tpx (Thiol peroxidase) in Staphylococcus aureus [Q2FXL3]

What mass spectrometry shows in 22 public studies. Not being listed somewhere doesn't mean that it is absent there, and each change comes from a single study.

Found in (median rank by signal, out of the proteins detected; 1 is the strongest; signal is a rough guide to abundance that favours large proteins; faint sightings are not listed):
* cultured cells — #140 of 1300 (20 studies, middle half 89 to 260)

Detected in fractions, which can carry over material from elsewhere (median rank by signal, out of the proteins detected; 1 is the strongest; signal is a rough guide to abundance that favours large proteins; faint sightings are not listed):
* cultured cells, culture medium — #220 of 1400 (1 study)
* cultured cells, cytoplasm — #170 of 730 (1 study)
* cultured cells, cell surface — #210 of 750 (1 study)

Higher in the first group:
* Staphylococcus aureus NCTC 8325 cultures in exponential growth phase; 3.13 µM I16 vs DMSO, exponential phase: 1.6× (n=3)
* Staphylococcus aureus NCTC 8325 cultures in stationary growth phase; 3.13 µM I16 vs DMSO, stationary phase: 1.6× (n=3)
* Staphylococcus aureus USA300 Lac (JE2) cells; 6 µM L15 (5 h) vs DMSO: 2.3× (n=4)
* cells of Staphylococcus aureus USA300 LAC grown in TSB; 16 h vs 3 h of growth: 2.3× (n=4)

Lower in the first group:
* Staphylococcus aureus USA300 JE2 strains grown in Mueller-Hinton broth; monensin-resistant mutant 3 vs susceptible parent strain: 1.4× (n=2)
* Staphylococcus aureus JE2 (MRSA) cultures grown on agar; growth in milk vs growth on BHI: 3× (n=5)
* Staphylococcus aureus JE2 (MRSA) cultures grown on agar; growth in milk vs growth on bovine serum: 1.9× (n=5)

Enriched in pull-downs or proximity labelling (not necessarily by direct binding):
* activity-based probe pull-downs from Staphylococcus aureus cells; ABP2 probe (2 uM) vs DMSO: 2.2× (n=3)
* activity-based probe pull-downs from Staphylococcus aureus cells; ABP2 probe (5 uM) vs DMSO: 3.3× (n=3)
* activity-based probe pull-downs from Staphylococcus aureus cells; ABP3 probe (2 uM) vs DMSO: 2.2× (n=3)
* activity-based probe pull-downs from Staphylococcus aureus cells; ABP3 probe (5 uM) vs DMSO: 2.6× (n=3)
* activity-based probe pull-downs from Staphylococcus aureus cells; ABP4 probe (5 uM) vs DMSO: 2.8× (n=3)